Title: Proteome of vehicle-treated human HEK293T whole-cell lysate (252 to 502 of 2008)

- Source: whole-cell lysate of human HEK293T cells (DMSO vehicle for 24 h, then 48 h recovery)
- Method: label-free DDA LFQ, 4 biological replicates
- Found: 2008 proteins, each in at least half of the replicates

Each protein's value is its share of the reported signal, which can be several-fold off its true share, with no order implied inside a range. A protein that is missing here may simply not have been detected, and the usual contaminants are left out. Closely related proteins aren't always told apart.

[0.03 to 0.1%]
AARS1 (Alanine--tRNA ligase, cytoplasmic) [P49588]; ABCE1 (ATP-binding cassette sub-family E member 1) [P61221]; ACADM (Medium-chain specific acyl-CoA dehydrogenase, mitochondrial) [P11310]; ACIN1 (Apoptotic chromatin condensation inducer in the nucleus) [Q9UKV3]; ACO2 (Aconitate hydratase, mitochondrial) [Q99798]; ADAR (Double-stranded RNA-specific adenosine deaminase) [P55265]; AK2 (Adenylate kinase 2, mitochondrial) [P54819]; AKR1B1 (Aldo-keto reductase family 1 member B1) [P15121]; ANP32A (Acidic leucine-rich nuclear phosphoprotein 32 family member A) [P39687]; ANP32B (Acidic leucine-rich nuclear phosphoprotein 32 family member B) [Q92688]; ANXA2/ANXA2P2 (Annexin A2) [P07355]; ANXA5 (Annexin A5) [P08758]; ANXA6 (Annexin A6) [P08133]; APEX1 (DNA repair nuclease/redox regulator APEX1) [P27695]; ARF1/ARF3 (ADP-ribosylation factor 1) [P84077]; ARHGDIA (Rho GDP-dissociation inhibitor 1) [P52565]; ASNS (Asparagine synthetase [glutamine-hydrolyzing]) [P08243]; ATAD3A (ATPase family AAA domain-containing protein 3A) [Q9NVI7]; ATP1B3 (Sodium/potassium-transporting ATPase subunit beta-3) [P54709]; ATP2A2 (Sarcoplasmic/endoplasmic reticulum calcium ATPase 2) [P16615]; ATP5F1C (ATP synthase F(1) complex subunit gamma, mitochondrial) [P36542].
ATP5IF1 (ATPase inhibitor, mitochondrial) [Q9UII2]; ATP5PO (ATP synthase peripheral stalk subunit OSCP, mitochondrial) [P48047]; BCAP31 (B-cell receptor-associated protein 31) [P51572]; BRIX1 (Ribosome biogenesis protein BRX1 homolog) [Q8TDN6]; BSG (Basigin) [P35613]; BTF3 (Transcription factor BTF3) [P20290]; CALM3/CALM2/CALM1 (Calmodulin-3) [P0DP25]; CAND1 (Cullin-associated NEDD8-dissociated protein 1) [Q86VP6]; CBS (Cystathionine beta-synthase) [P35520]; CBX3 (Chromobox protein homolog 3) [Q13185]; CDC5L (Cell division cycle 5-like protein) [Q99459]; CDK1 (Cyclin-dependent kinase 1) [P06493]; CHD4 (Chromodomain-helicase-DNA-binding protein 4) [Q14839]; CKMT1A (Creatine kinase U-type, mitochondrial) [P12532]; COX4I1 (Cytochrome c oxidase subunit 4 isoform 1, mitochondrial) [P13073]; COX5A (Cytochrome c oxidase subunit 5A, mitochondrial) [P20674]; CYB5R3 (NADH-cytochrome b5 reductase 3) [P00387]; CYCS (Cytochrome c) [P99999]; DARS1 (Aspartate--tRNA ligase, cytoplasmic) [P14868]; DBN1 (Drebrin) [Q16643]; DDB1 (DNA damage-binding protein 1) [Q16531].
DDOST (Dolichyl-diphosphooligosaccharide--protein glycosyltransferase 48 kDa subunit) [P39656]; DDT/DDTL (D-dopachrome decarboxylase) [P30046]; DDX1 (ATP-dependent RNA helicase DDX1) [Q92499]; DDX18 (ATP-dependent RNA helicase DDX18) [Q9NVP1]; DEK (Protein DEK) [P35659]; DKC1 (H/ACA ribonucleoprotein complex subunit DKC1) [O60832]; DLD (Dihydrolipoyl dehydrogenase, mitochondrial) [P09622]; DNAJC8 (DnaJ homolog subfamily C member 8) [O75937]; ECHS1 (Enoyl-CoA hydratase, mitochondrial) [P30084]; EEF1B2 (Elongation factor 1-beta) [P24534]; EEF1D (Elongation factor 1-delta) [P29692]; EIF2S3/EIF2S3B (Eukaryotic translation initiation factor 2 subunit 3) [P41091]; EIF3B (Eukaryotic translation initiation factor 3 subunit B) [P55884]; EIF3C/EIF3CL (Eukaryotic translation initiation factor 3 subunit C) [Q99613]; EIF3D (Eukaryotic translation initiation factor 3 subunit D) [O15371]; EIF3G (Eukaryotic translation initiation factor 3 subunit G) [O75821]; EIF3I (Eukaryotic translation initiation factor 3 subunit I) [Q13347]; EIF4H (Eukaryotic translation initiation factor 4H) [Q15056]; EMD (Emerin) [P50402]; ERH (Enhancer of rudimentary homolog) [P84090]; ETFA (Electron transfer flavoprotein subunit alpha, mitochondrial) [P13804].
ETFB (Electron transfer flavoprotein subunit beta) [P38117]; EWSR1 (RNA-binding protein EWS) [Q01844]; EZR (Ezrin) [P15311]; FEN1 (Flap endonuclease 1) [P39748]; FH (Fumarate hydratase, mitochondrial) [P07954]; FKBP3 (Peptidyl-prolyl cis-trans isomerase FKBP3) [Q00688]; FUBP1 (Far upstream element-binding protein 1) [Q96AE4]; FUBP3 (Far upstream element-binding protein 3) [Q96I24]; G3BP1 (Ras GTPase-activating protein-binding protein 1) [Q13283]; GARS1 (Glycine--tRNA ligase) [P41250]; GART (Trifunctional purine biosynthetic protein adenosine-3) [P22102]; GDI2 (Rab GDP dissociation inhibitor beta) [P50395]; GLO1 (Lactoylglutathione lyase) [Q04760]; GLUD1/GLUD2 (Glutamate dehydrogenase 1, mitochondrial) [P00367]; GMPS (GMP synthase [glutamine-hydrolyzing]) [P49915]; GTF2I (General transcription factor II-I) [P78347]; H1-10 (Histone H1.10) [Q92522]; H2AC21 (Histone H2A type 2-B) [Q8IUE6]; HADH (Hydroxyacyl-coenzyme A dehydrogenase, mitochondrial) [Q16836]; HADHA (Trifunctional enzyme subunit alpha, mitochondrial) [P40939]; HADHB (Trifunctional enzyme subunit beta, mitochondrial) [P55084].
HINT1 (Adenosine 5'-monophosphoramidase HINT1) [P49773]; HK1 (Hexokinase-1) [P19367]; HMGB2 (High mobility group protein B2) [P26583]; HMGB3 (High mobility group protein B3) [O15347]; HNRNPDL (Heterogeneous nuclear ribonucleoprotein D-like) [O14979]; HNRNPF (Heterogeneous nuclear ribonucleoprotein F) [P52597]; HSD17B10 (3-hydroxyacyl-CoA dehydrogenase type-2) [Q99714]; HSD17B4 (Peroxisomal multifunctional enzyme type 2) [P51659]; HSP90AB2P (Putative heat shock protein HSP 90-beta 2) [Q58FF8]; HSPH1 (Heat shock protein 105 kDa) [Q92598]; HYOU1 (Hypoxia up-regulated protein 1) [Q9Y4L1]; IARS1 (Isoleucine--tRNA ligase, cytoplasmic) [P41252]; IARS2 (Isoleucine--tRNA ligase, mitochondrial) [Q9NSE4]; IQGAP1 (Ras GTPase-activating-like protein IQGAP1) [P46940]; KARS1 (Lysine--tRNA ligase) [Q15046]; KPNA2 (Importin subunit alpha-1) [P52292]; LAP3 (Cytosol aminopeptidase) [P28838]; LARS1 (Leucine--tRNA ligase, cytoplasmic) [Q9P2J5]; LMNB2 (Lamin-B2) [Q03252]; LONP1 (Lon protease homolog, mitochondrial) [P36776]; LUC7L2 (Putative RNA-binding protein Luc7-like 2) [Q9Y383].
MAGOHB (Protein mago nashi homolog 2) [Q96A72]; MAP4 (Microtubule-associated protein 4) [P27816]; MARS1 (Methionine--tRNA ligase, cytoplasmic) [P56192]; MCM2 (DNA replication licensing factor MCM2) [P49736]; MCM3 (DNA replication licensing factor MCM3) [P25205]; MCM5 (DNA replication licensing factor MCM5) [P33992]; MCM7 (DNA replication licensing factor MCM7) [P33993]; MDH1 (Malate dehydrogenase, cytoplasmic) [P40925]; MYBBP1A (Myb-binding protein 1A) [Q9BQG0]; MYH10 (Myosin-10) [P35580]; MYL6 (Myosin light polypeptide 6) [P60660]; NACA (Nascent polypeptide-associated complex subunit alpha, muscle-specific form) [E9PAV3]; NAP1L1 (Nucleosome assembly protein 1-like 1) [P55209]; NASP (Nuclear autoantigenic sperm protein) [P49321]; NME1 (Nucleoside diphosphate kinase A) [P15531]; NOP2 (28S rRNA (cytosine(4447)-C(5))-methyltransferase) [P46087]; NOP56 (Nucleolar protein 56) [O00567]; NOP58 (Nucleolar protein 58) [Q9Y2X3]; NPEPPS (Puromycin-sensitive aminopeptidase) [P55786]; NUDC (Nuclear migration protein nudC) [Q9Y266]; NUMA1 (Nuclear mitotic apparatus protein 1) [Q14980].
PCBP1 (Poly(rC)-binding protein 1) [Q15365]; PCBP2 (Poly(rC)-binding protein 2) [Q15366]; PCMT1 (Protein-L-isoaspartate(D-aspartate) O-methyltransferase) [P22061]; PDCD11 (Protein RRP5 homolog) [Q14690]; PDCD6IP (Programmed cell death 6-interacting protein) [Q8WUM4]; PDHA1 (Pyruvate dehydrogenase E1 component subunit alpha, somatic form, mitochondrial) [P08559]; PDHB (Pyruvate dehydrogenase E1 component subunit beta, mitochondrial) [P11177]; PEBP1 (Phosphatidylethanolamine-binding protein 1) [P30086]; PFAS (Phosphoribosylformylglycinamidine synthase) [O15067]; PGD (6-phosphogluconate dehydrogenase, decarboxylating) [P52209]; PGRMC1 (Membrane-associated progesterone receptor component 1) [O00264]; PPP2R1A (Serine/threonine-protein phosphatase 2A 65 kDa regulatory subunit A alpha isoform) [P30153]; PRDX4 (Peroxiredoxin-4) [Q13162]; PRDX6 (Peroxiredoxin-6) [P30041]; PRPF19 (Pre-mRNA-processing factor 19) [Q9UMS4]; PRPS1/PRPS1L1 (Ribose-phosphate pyrophosphokinase 1) [P60891]; PRRC2C (Protein PRRC2C) [Q9Y520]; PSAT1 (Phosphoserine aminotransferase) [Q9Y617]; PSIP1 (PC4 and SFRS1-interacting protein) [O75475]; PSMA1 (Proteasome subunit alpha type-1) [P25786]; PSMC3 (26S proteasome regulatory subunit 6A) [P17980].
PSMD2 (26S proteasome non-ATPase regulatory subunit 2) [Q13200]; PTMA (Prothymosin alpha) [P06454]; PYCR1 (Pyrroline-5-carboxylate reductase 1, mitochondrial) [P32322]; PYCR2 (Pyrroline-5-carboxylate reductase 2) [Q96C36]; QARS1 (Glutamine--tRNA ligase) [P47897]; RAB7A (Ras-related protein Rab-7a) [P51149]; RANBP1 (Ran-specific GTPase-activating protein) [P43487]; RARS1 (Arginine--tRNA ligase, cytoplasmic) [P54136]; RBBP4 (Histone-binding protein RBBP4) [Q09028]; RBBP7 (Histone-binding protein RBBP7) [Q16576]; RBM3 (RNA-binding protein 3) [P98179]; RBM39 (RNA-binding protein 39) [Q14498]; RBM8A (RNA-binding protein 8A) [Q9Y5S9]; RCC2 (Protein RCC2) [Q9P258]; RPL12 (Large ribosomal subunit protein uL11) [P30050]; RPL14 (Large ribosomal subunit protein eL14) [P50914]; RPL22 (Large ribosomal subunit protein eL22) [P35268]; RPL24 (Large ribosomal subunit protein eL24) [P83731]; RPL27A (Large ribosomal subunit protein uL15) [P46776]; RPL34 (Large ribosomal subunit protein eL34) [P49207]; RPL35A (Large ribosomal subunit protein eL33) [P18077].
RPL36 (Large ribosomal subunit protein eL36) [Q9Y3U8]; RPL39P5/RPL39 (Putative ribosomal protein eL39-like 5) [Q59GN2]; RPLP1 (Large ribosomal subunit protein P1) [P05386]; RPN2 (Dolichyl-diphosphooligosaccharide--protein glycosyltransferase subunit 2) [P04844]; RPS10 (Small ribosomal subunit protein eS10) [P46783]; RPS12 (Small ribosomal subunit protein eS12) [P25398]; RPS15A (Small ribosomal subunit protein uS8) [P62244]; RPS21 (Small ribosomal subunit protein eS21) [P63220]; RPS23 (Small ribosomal subunit protein uS12) [P62266]; RPS24 (Small ribosomal subunit protein eS24) [P62847]; RPS25 (Small ribosomal subunit protein eS25) [P62851]; RPS27 (Small ribosomal subunit protein eS27) [P42677]; RPS29 (Small ribosomal subunit protein uS14) [P62273]; RPS5 (Small ribosomal subunit protein uS7) [P46782]; RRP1B (Ribosomal RNA processing protein 1 homolog B) [Q14684]; RTCB (RNA-splicing ligase RtcB homolog) [Q9Y3I0]; RUVBL1 (RuvB-like 1) [Q9Y265]; RUVBL2 (RuvB-like 2) [Q9Y230]; SAFB (Scaffold attachment factor B1) [Q15424]; SARNP (SAP domain-containing ribonucleoprotein) [P82979]; SARS1 (Serine--tRNA ligase, cytoplasmic) [P49591].
SDHA (Succinate dehydrogenase [ubiquinone] flavoprotein subunit, mitochondrial) [P31040]; SERPINH1 (Serpin H1) [P50454]; SET/SETSIP (Protein SET) [Q01105]; SF1 (Splicing factor 1) [Q15637]; SF3A1 (Splicing factor 3A subunit 1) [Q15459]; SF3B3 (Splicing factor 3B subunit 3) [Q15393]; SFXN1 (Sideroflexin-1) [Q9H9B4]; SLC25A11 (Mitochondrial 2-oxoglutarate/malate carrier protein) [Q02978]; SLC25A6 (ADP/ATP translocase 3) [P12236]; SLC3A2 (Amino acid transporter heavy chain SLC3A2) [P08195]; SMARCA5 (SWI/SNF-related matrix-associated actin-dependent regulator of chromatin subfamily A member 5) [O60264]; SMC1A (Structural maintenance of chromosomes protein 1A) [Q14683]; SMC3 (Structural maintenance of chromosomes protein 3) [Q9UQE7]; SNRPA (U1 small nuclear ribonucleoprotein A) [P09012]; SNRPD1 (Small nuclear ribonucleoprotein Sm D1) [P62314]; SNRPD2 (Small nuclear ribonucleoprotein Sm D2) [P62316]; SNRPD3 (Small nuclear ribonucleoprotein Sm D3) [P62318]; SOD2 (Superoxide dismutase [Mn], mitochondrial) [P04179]; SPTBN1 (Spectrin beta chain, non-erythrocytic 1) [Q01082]; SRRM2 (Serine/arginine repetitive matrix protein 2) [Q9UQ35]; SRSF10 (Serine/arginine-rich splicing factor 10) [O75494].
SRSF2 (Serine/arginine-rich splicing factor 2) [Q01130]; SRSF4 (Serine/arginine-rich splicing factor 4) [Q08170]; SRSF6 (Serine/arginine-rich splicing factor 6) [Q13247]; SRSF9 (Serine/arginine-rich splicing factor 9) [Q13242]; SSRP1 (FACT complex subunit SSRP1) [Q08945]; ST13/ST13P5/ST13P4 (Hsc70-interacting protein) [P50502]; STOML2 (Stomatin-like protein 2, mitochondrial) [Q9UJZ1]; SUB1 (Activated RNA polymerase II transcriptional coactivator p15) [P53999]; SUMO2 (Small ubiquitin-related modifier 2) [P61956]; TALDO1 (Transaldolase) [P37837]; TARDBP (TAR DNA-binding protein 43) [Q13148]; TARS1 (Threonine--tRNA ligase 1, cytoplasmic) [P26639]; TCOF1 (Treacle protein) [Q13428]; TFAM (Transcription factor A, mitochondrial) [Q00059]; THRAP3 (Thyroid hormone receptor-associated protein 3) [Q9Y2W1]; TLN1 (Talin-1) [Q9Y490]; TOMM40 (Mitochondrial import receptor subunit TOM40 homolog) [O96008]; TOP1 (DNA topoisomerase 1) [P11387]; TOP2A (DNA topoisomerase 2-alpha) [P11388]; TPR (Nucleoprotein TPR) [P12270]; TPT1 (Translationally-controlled tumor protein) [P13693].
TRA2B (Transformer-2 protein homolog beta) [P62995]; TXN (Thioredoxin) [P10599]; TXNDC5 (Thioredoxin domain-containing protein 5) [Q8NBS9]; U2AF2 (Splicing factor U2AF 65 kDa subunit) [P26368]; U2SURP (U2 snRNP-associated SURP motif-containing protein) [O15042]; UCHL1 (Ubiquitin carboxyl-terminal hydrolase isozyme L1) [P09936]; UQCRC1 (Cytochrome b-c1 complex subunit 1, mitochondrial) [P31930]; UQCRC2 (Cytochrome b-c1 complex subunit 2, mitochondrial) [P22695]; WARS1 (Tryptophan--tRNA ligase, cytoplasmic) [P23381]; XRN2 (5'-3' exoribonuclease 2) [Q9H0D6]; YWHAQ (14-3-3 protein theta) [P27348].

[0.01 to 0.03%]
FAU (Ubiquitin-like FUBI-ribosomal protein eS30 fusion protein) [P62861]; HDLBP (Vigilin) [Q00341]; LBR (Delta(14)-sterol reductase LBR) [Q14739]; MCM4 (DNA replication licensing factor MCM4) [P33991]; MKI67 (Proliferation marker protein Ki-67) [P46013]; NDUFS1 (NADH-ubiquinone oxidoreductase 75 kDa subunit, mitochondrial) [P28331]; PDLIM1 (PDZ and LIM domain protein 1) [O00151]; PSMC4 (26S proteasome regulatory subunit 6B) [P43686]; SRRT (Serrate RNA effector molecule homolog) [Q9BXP5].